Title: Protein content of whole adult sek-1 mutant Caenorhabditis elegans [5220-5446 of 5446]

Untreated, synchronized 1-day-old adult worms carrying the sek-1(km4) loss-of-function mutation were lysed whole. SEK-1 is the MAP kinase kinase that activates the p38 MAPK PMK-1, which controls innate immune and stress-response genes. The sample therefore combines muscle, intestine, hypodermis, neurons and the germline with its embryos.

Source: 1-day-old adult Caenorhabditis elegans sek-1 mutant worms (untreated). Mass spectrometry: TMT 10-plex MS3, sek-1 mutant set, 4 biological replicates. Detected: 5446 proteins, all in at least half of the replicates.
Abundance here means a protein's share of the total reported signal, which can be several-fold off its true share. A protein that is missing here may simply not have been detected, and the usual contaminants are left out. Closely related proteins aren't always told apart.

5220. xpg-1 XPG (Xeroderma Pigmentosum group G) DNA repair gene homolog [7.9 ppm]
5221. rbg-1 Rab3 GTPase-activating protein catalytic subunit [7.9 ppm]
5222. asp-12 ASpartyl Protease [7.9 ppm]
5223. ags-3 Activator of G protein Signalling [7.9 ppm]
5224. flh-1 FLYWCH transcription factor 1 [7.9 ppm]
5225. C10C5.2 F-box domain-containing protein [7.8 ppm]
5226. gna-2 Glucosamine phosphate N-Acetyl transferase [7.8 ppm]
5227. ptr-11 PaTched Related family [7.8 ppm]
5228. spe-39 Spermatogenesis-defective protein 39 [7.7 ppm]
5229. edg-1 Protein edg-1 [7.7 ppm]
5230. CELE_F41C3.8 MARVEL domain-containing protein [7.7 ppm]
5231. unc-83 Nuclear migration protein unc-83 [7.7 ppm]
5232. CELE_Y71H2AM.2 Phosphatidylinositol-4,5-bisphosphate 4-phosphatase [7.7 ppm]
5233. ipla-6 Intracelllar PhosphoLipase A family [7.6 ppm]
5234. T19C3.5 Uncharacterized protein T19C3.5 [7.6 ppm]
5235. tbc-17 TBC (Tre-2/Bub2/Cdc16) domain family [7.6 ppm]
5236. clk-2 Telomere length regulation protein clk-2 [7.6 ppm]
5237. CELE_T16G12.6 Exportin-T [7.5 ppm]
5238. CELE_F17E9.4 TransThyretin-Related family domain [7.4 ppm]
5239. CELE_F07C6.4 FERM domain-containing protein [7.4 ppm]
5240. athp-2 AT Hook plus PHD finger transcription factor [7.4 ppm]
5241. frm-7 FERM domain (Protein4.1-ezrin-radixin-moesin) family [7.4 ppm]
5242. age-1 Phosphatidylinositol 3-kinase age-1 [7.4 ppm]
5243. mei-2 Meiotic spindle formation protein 2 [7.4 ppm]
5244. C01G6.4 RING-type domain-containing protein [7.3 ppm]
5245. CELE_F14B8.6 Uncharacterized protein [7.3 ppm]
5246. CELE_Y105E8A.20 Methionine--tRNA ligase, mitochondrial [7.3 ppm]
5247. CELE_R06A4.2 Double-strand telomeric DNA-binding proteins 1 [7.3 ppm]
5248. C29F7.1 CHK kinase-like domain-containing protein [7.3 ppm]
5249. duo-1 Deubiquitylating with USP/UBP and OTU domains [7.2 ppm]
5250. CELE_R17.3 SMB domain-containing protein [7.2 ppm]
5251. CELE_F54D5.15 ZM domain-containing protein [7.2 ppm]
5252. CELE_F10G8.8 PH domain-containing protein [7.1 ppm]
5253. CELE_M70.5 RING-type domain-containing protein [7.1 ppm]
5254. CELE_F28H7.3 Fungal lipase-type domain-containing protein [7.1 ppm]
5255. ctsa-2 Carboxypeptidase [7.1 ppm]
5256. figl-1 Fidgetin-like protein 1 [7.1 ppm]
5257. CELE_Y79H2A.2 MARVEL domain-containing protein [7 ppm]
5258. unc-104 Kinesin-like protein unc-104 [7 ppm]
5259. rsef-1 Ras and EF-hand domain-containing protein homolog [7 ppm]
5260. ost-1 SPARC [7 ppm]
5261. CELE_F59B1.8 CHK kinase-like domain-containing protein [6.9 ppm]
5262. CELE_F13D11.4 NAD-dependent epimerase/dehydratase domain-containing protein [6.9 ppm]
5263. dpy-21 Lysine-specific demethylase 9 [6.8 ppm]
5264. C13G5.2 Uncharacterized protein C13G5.2 [6.8 ppm]
5265. C07A4.3 SCP domain-containing protein [6.8 ppm]
5266. hpo-15 Amine oxidase domain-containing protein [6.8 ppm]
5267. glo-2 Biogenesis of lysosome-related organelles complex 1 subunit 6 [6.8 ppm]
5268. siah-1 E3 ubiquitin-protein ligase siah-1 [6.7 ppm]
5269. pxn-2 Peroxidasin homolog pxn-2 [6.7 ppm]
5270. lact-1 Beta-LACTamase domain containing [6.7 ppm]
5271. smp-1 Semaphorin-1A [6.7 ppm]
5272. gly-4 Polypeptide N-acetylgalactosaminyltransferase 4 [6.7 ppm]
5273. meg-1 Protein meg-1 [6.6 ppm]
5274. emb-27 Cell division cycle protein 16 homolog [6.6 ppm]
5275. cox-17 Cytochrome OXidase assembly protein [6.5 ppm]
5276. mrpl-16 Mitochondrial Ribosomal Protein, Large [6.5 ppm]
5277. mob-4 MOB-like protein phocein [6.5 ppm]
5278. zfp-3 Zinc Finger Protein [6.4 ppm]
5279. par-6 Partitioning defective protein 6 [6.4 ppm]
5280. CELE_R11E3.1 Tyrosine-protein kinase [6.3 ppm]
5281. grl-5 GRound-Like (Grd related) [6.2 ppm]
5282. B0238.9 Headcase N-terminal domain-containing protein [6.2 ppm]
5283. ubc-9 SUMO-conjugating enzyme UBC9 [6.2 ppm]
5284. atg-16.1 Autophagic-related protein 16.1 [6.2 ppm]
5285. CELE_T23B5.4 Prokaryotic-type class I peptide chain release factors domain-containing protein [6.2 ppm]
5286. col-39 Cuticle collagen 39 [6.2 ppm]
5287. unc-51 Serine/threonine-protein kinase unc-51 [6.2 ppm]
5288. lem-4 Ankyrin repeat and LEM domain-containing protein 2 homolog [6.2 ppm]
5289. dpy-31 Zinc metalloproteinase dpy-31 [6.1 ppm]
5290. syx-2 Putative syntaxin-2 [6.1 ppm]
5291. crh-1 CREB homolog crh-1 [6.1 ppm]
5292. CELE_Y65B4BL.4 Dolichyl-phosphate-mannose--protein mannosyltransferase [6 ppm]
5293. smim-14 Small integral membrane protein 14 [6 ppm]
5294. sumv-2 Protein sumv-2 [6 ppm]
5295. CELE_M70.1 Domain of unknown function WSN domain-containing protein [6 ppm]
5296. dnj-5 DnaJ homolog dnj-5 [6 ppm]
5297. CELE_T18D3.1 WD repeat-containing protein 89 [6 ppm]
5298. cst-1 Serine/threonine-protein kinase cst-1 [5.9 ppm]
5299. drap-1 DRAP1 corepressor homolog [5.9 ppm]
5300. C31H2.4 Putative protein C31H2.4 [5.8 ppm]
5301. gem-1 Gon-2 Extragenic Modifier [5.8 ppm]
5302. EEED8.3 Uncharacterized protein EEED8.3 [5.7 ppm]
5303. C52B9.8 Methyltransferase-like protein 13 [5.7 ppm]
5304. CELE_F43B10.1 EF-hand domain-containing protein [5.7 ppm]
5305. CELE_Y51H7C.13 CC domain-containing protein [5.7 ppm]
5306. sur-2 Mediator of RNA polymerase II transcription subunit 23 [5.7 ppm]
5307. reps-1 REPS (RalBP1-associated Eps domain-containing protein) homolog [5.7 ppm]
5308. CELE_Y32B12B.2 F-box domain-containing protein [5.6 ppm]
5309. C27F2.4 Methyltransferase BUD23 [5.6 ppm]
5310. clec-80 C-type LECtin [5.6 ppm]
5311. C06H5.6 Major facilitator superfamily (MFS) profile domain-containing protein [5.6 ppm]
5312. CELE_F46C8.3 US6 [5.5 ppm]
5313. wdfy-3 WD40 and FYVE domain protein [5.5 ppm]
5314. hpk-1 Homeodomain-interacting protein kinase 1 [5.5 ppm]
5315. CELE_D1005.2 UTP--glucose-1-phosphate uridylyltransferase [5.4 ppm]
5316. wrm-1 Armadillo repeat-containing protein wrm-1 [5.4 ppm]
5317. C35E7.9 Major sperm protein [5.4 ppm]
5318. inpp-5K Inositol polyphosphate 5-phosphatase [5.2 ppm]
5319. sax-3 Protein sax-3 [5.2 ppm]
5320. CELE_Y61A9LA.3 C2H2-type domain-containing protein [5.2 ppm]
5321. C04E12.4 PAW domain-containing protein [5.2 ppm]
5322. CELE_D1007.4 AD domain-containing protein [5.1 ppm]
5323. rhgf-2 RHo Guanine nucleotide exchange Factor [5 ppm]
5324. C05C8.1 ATP synthase subunit s, mitochondrial [5 ppm]
5325. F37A4.2 Uncharacterized protein F37A4.2 [5 ppm]
5326. magu-4 MAGUK family [5 ppm]
5327. C23H4.7 Carboxylic ester hydrolase [5 ppm]
5328. pbo-4 Na(+)/H(+) exchanger protein 7 [5 ppm]
5329. hpo-6 CUB_2 domain-containing protein [4.9 ppm]
5330. CELE_Y11D7A.7 Uncharacterized protein [4.9 ppm]
5331. rei-2 Guanine nucleotide exchange factor rei-2 [4.8 ppm]
5332. 3A339 3A339 [4.7 ppm]
5333. rcor-1 REST corepressor rcor-1 [4.7 ppm]
5334. aha-1 Aryl hydrocarbon receptor nuclear translocator homolog [4.6 ppm]
5335. spin-4 SPINster (Drosophila lysosomal permease) homolog [4.6 ppm]
5336. CELE_T28D6.4 ANK_REP_REGION domain-containing protein [4.6 ppm]
5337. CELE_F07B7.2 Retrotransposon protein [4.6 ppm]
5338. sor-1 Sop-2-related protein 1 [4.6 ppm]
5339. CELE_Y57E12AL.6 Uncharacterized protein [4.6 ppm]
5340. pxf-1 Rap guanine nucleotide exchange factor [4.5 ppm]
5341. B0205.10 Uncharacterized protein [4.5 ppm]
5342. CELE_F14D7.2 AF4/FMR2 family member lilli [4.5 ppm]
5343. mrpl-49 Large ribosomal subunit protein mL49 [4.5 ppm]
5344. F44E2.7 Putative zinc finger protein F44E2.7 [4.5 ppm]
5345. CELE_R04D3.3 Uncharacterized protein [4.4 ppm]
5346. CELE_W09G3.6 HPS5-like beta-propeller domain-containing protein [4.4 ppm]
5347. gpch-1 G patch domain-containing protein 1 homolog [4.4 ppm]
5348. bed-1 BED-type zinc finger putative transcription factor [4.4 ppm]
5349. CELE_F54D10.7 Ubiquitin-like domain-containing protein [4.3 ppm]
5350. CELE_Y57A10A.31 RING-type domain-containing protein [4.3 ppm]
5351. T16H12.3 Uncharacterized protein T16H12.3 [4.3 ppm]
5352. CELE_W10D9.6 Mediator of RNA polymerase II transcription subunit 21 [4.3 ppm]
5353. CELE_Y39A3CL.1 Minor tail protein [4.2 ppm]
5354. pde-3 Phosphodiesterase [4.2 ppm]
5355. CELE_T28D6.5 CUB domain-containing protein [4.1 ppm]
5356. CELE_ZC328.3 VASt domain-containing protein [4.1 ppm]
5357. catp-1 Cation transporting ATPase [4.1 ppm]
5358. CELE_ZK265.7 NAM-associated domain-containing protein [4 ppm]
5359. CELE_F31D5.1 UNC93-like protein MFSD11 [4 ppm]
5360. C29F7.2 CHK kinase-like domain-containing protein [4 ppm]
5361. C32H11.4 CUB-like domain-containing protein [4 ppm]
5362. rme-4 Receptor Mediated Endocytosis [3.9 ppm]
5363. CELE_F46H5.2 Protein kinase domain-containing protein [3.9 ppm]
5364. gck-3 Germinal center kinase 3 [3.9 ppm]
5365. F43C1.5 Uncharacterized protein F43C1.5 [3.9 ppm]
5366. mbl-1 Muscleblind-like protein [3.8 ppm]
5367. psf-1 Probable DNA replication complex GINS protein PSF1 [3.8 ppm]
5368. CELE_F17H10.1 GPI inositol-deacylase [3.8 ppm]
5369. CELE_F13H8.11 Lipase_GDSL domain-containing protein [3.7 ppm]
5370. hsp-16.48 Heat shock protein Hsp-16.48/Hsp-16.49 [3.7 ppm]
5371. abu-13 Activated in Blocked Unfolded protein response [3.7 ppm]
5372. rgs-6 Regulator of G-protein signaling rgs-6 [3.6 ppm]
5373. mrt-1 MoRTal germline [3.6 ppm]
5374. C16C10.1 Uncharacterized mitochondrial carrier C16C10.1 [3.6 ppm]
5375. pqn-21 Prion-like-(Q/N-rich)-domain-bearing protein [3.5 ppm]
5376. ptp-1 Tyrosine-protein phosphatase 1 [3.5 ppm]
5377. CELE_F19F10.11 HAT C-terminal dimerisation domain-containing protein [3.5 ppm]
5378. kap-1 Kinesin-Associated Protein [3.5 ppm]
5379. amx-2 AMine oXidase family [3.5 ppm]
5380. CELE_W02H5.2 SOCS box domain-containing protein [3.4 ppm]
5381. clec-4 C-type LECtin [3.4 ppm]
5382. tag-257 Protein kinase domain-containing protein [3.4 ppm]
5383. tofu-5 Twenty One u-rna (21U-RNA) biogenesis Fouled Up [3.3 ppm]
5384. unc-50 Protein unc-50 [3.3 ppm]
5385. cyp-33c5 CYtochrome P450 family [3.3 ppm]
5386. syx-3 Putative syntaxin-3 [3.2 ppm]
5387. CELE_Y53F4B.9 AAA+ ATPase domain-containing protein [3.2 ppm]
5388. C49F8.3 Domain of unknown function DB domain-containing protein [3.2 ppm]
5389. acox-1.3 Acyl-coenzyme A oxidase acox-1.3 [3.2 ppm]
5390. C27D8.4 NAD-dependent epimerase/dehydratase domain-containing protein [3.1 ppm]
5391. C45G3.3 BPL/LPL catalytic domain-containing protein [3.1 ppm]
5392. CELE_F52B11.5 FTH domain-containing protein [3.1 ppm]
5393. tlf-1 TATA box-binding protein-like 1 [3 ppm]
5394. C01B10.9 Bis(5'-adenosyl)-triphosphatase [3 ppm]
5395. wago-10 Piwi-like protein [2.9 ppm]
5396. fbn-1 EGF-like domain-containing protein [2.9 ppm]
5397. pifk-1 PhosphoInositide Four Kinase (PI-4 Kinase) [2.8 ppm]
5398. dpf-1 Dipeptidyl peptidase family member 1 [2.8 ppm]
5399. CELE_Y116A8C.9 Transmembrane protein 185B [2.8 ppm]
5400. CELE_R08E3.3 CCDC22 N-terminal domain-containing protein [2.7 ppm]
5401. pash-1 PArtner of DroSHa (DRSH-1 interactor) [2.7 ppm]
5402. akir-1 Akirin [2.7 ppm]
5403. mcm-10 Yeast MCM (Licensing factor) related [2.7 ppm]
5404. CELE_R12C12.9 Lysosomal cobalamin transporter [2.7 ppm]
5405. CELE_Y53C12A.10 tRNA-uridine aminocarboxypropyltransferase 1 [2.7 ppm]
5406. CELE_ZK849.1 PDZ domain-containing protein [2.6 ppm]
5407. CELE_K01G5.9 TASPase homolog [2.6 ppm]
5408. hda-5 Histone deacetylase [2.6 ppm]
5409. B0303.4 Uncharacterized protein B0303.4 [2.6 ppm]
5410. CELE_T07H6.1 Carboxylesterase type B domain-containing protein [2.6 ppm]
5411. spat-3 E3 ubiquitin-protein ligase RING2 homolog spat-3 [2.5 ppm]
5412. CELE_D2092.4 Thioredoxin domain-containing protein [2.5 ppm]
5413. meg-2 Protein meg-2 [2.5 ppm]
5414. rfl-1 NEDD8-activating enzyme E1 catalytic subunit [2.4 ppm]
5415. meg-3 Uncharacterized protein [2.4 ppm]
5416. CELE_D1043.1 Integrator complex subunit 7 [2.3 ppm]
5417. C16D9.4 Alpha-1,6-mannosyl-glycoprotein 2-beta-N-acetylglucosaminyltransferase [2.2 ppm]
5418. CELE_F55G11.2 CUB-like domain-containing protein [2.1 ppm]
5419. ipla-2 Intracellular phospholipase A2 [2.1 ppm]
5420. far-3 Fatty Acid/Retinol binding protein [2.1 ppm]
5421. catp-3 Cation transporting ATPase [2 ppm]
5422. fut-1 Alpha-(1,3)-fucosyltransferase fut-1 [2 ppm]
5423. CELE_F18A11.2 CRAL-TRIO domain-containing protein [2 ppm]
5424. cgef-1 CDC-42 Guanine nucleotide Exchange Factor [2 ppm]
5425. CELE_Y46H3D.1 Secreted protein [2 ppm]
5426. pek-1 Eukaryotic translation initiation factor 2-alpha kinase pek-1 [1.9 ppm]
5427. CELE_Y54E5B.2 WD_REPEATS_REGION domain-containing protein [1.9 ppm]
5428. ptp-3 Protein-tyrosine-phosphatase [1.9 ppm]
5429. CELE_H35B03.2 Uncharacterized protein [1.9 ppm]
5430. B0511.11 DEK_C domain-containing protein [1.9 ppm]
5431. CELE_Y49G5B.1 Activin_recp domain-containing protein [1.9 ppm]
5432. cubn-1 Cubilin homolog [1.9 ppm]
5433. srf-3 UDP-galactose/UDP-N-acetylglucosamine transporter srf-3 [1.8 ppm]
5434. CELE_F58G1.2 C2H2-type domain-containing protein [1.8 ppm]
5435. CELE_F40F9.3 PDZ domain-containing protein [1.7 ppm]
5436. lin-2 Protein lin-2 [1.7 ppm]
5437. smg-4 Suppressor with Morphological effect on Genitalia [1.7 ppm]
5438. CELE_Y105E8A.1 Glutaredoxin domain-containing protein [1.7 ppm]
5439. srp-1 Serine or cysteine protease inhibitor [1.7 ppm]
5440. snf-9 Transporter [1.7 ppm]
5441. CELE_Y49F6C.8 Mediator of RNA polymerase II transcription subunit 21 [1.7 ppm]
5442. madf-9 MADF domain transcription factor [1.6 ppm]
5443. tgt-1 Queuine tRNA-ribosyltransferase catalytic subunit [1.6 ppm]
5444. CELE_Y58A7A.5 Uncharacterized protein [1.6 ppm]
5445. cul-6 Cullin-6 [1.4 ppm]
5446. dod-24 Downstream Of DAF-16 (Regulated by DAF-16) [0.82 ppm]